Chlorocebus sabaeus Oxysterol-binding protein (OSBPL9)

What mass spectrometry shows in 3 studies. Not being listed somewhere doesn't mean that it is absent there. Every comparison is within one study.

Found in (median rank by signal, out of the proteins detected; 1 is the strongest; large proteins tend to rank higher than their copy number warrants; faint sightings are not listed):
Vero E6 cells (Chlorocebus sabaeus with Severe acute respiratory syndrome coronavirus 2)	rank 2700 of 5200 (2 studies, 1600 to 3800)
Vero E6 cells	rank 3000 of 5100 (2 studies, 1900 to 4100)
COS-7 cells	rank 4500 of 7900 (1 study)